Tb927.11.14590 (G5-interacting protein) in Trypanosoma brucei

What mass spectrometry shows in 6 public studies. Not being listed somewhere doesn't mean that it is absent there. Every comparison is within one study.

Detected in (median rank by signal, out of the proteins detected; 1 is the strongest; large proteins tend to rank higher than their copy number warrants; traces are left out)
* bloodstream form | rank 890 of 3900 (1 study)
* cultured cells | rank 1400 of 3700 (4 studies, 1200 to 1400)

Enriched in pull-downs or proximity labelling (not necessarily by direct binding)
* PABP1-TurboID pull-down vs untagged wild-type control, in streptavidin pull-downs of biotinylated proteins from Trypanosoma brucei bloodstream-form cells: quantified only in PABP1 bait (n=3)
* CARP3-BirA* proximity labelling vs control, in streptavidin pull-downs from Trypanosoma brucei bloodstream forms: quantified only in CARP3-BirA* (n=3)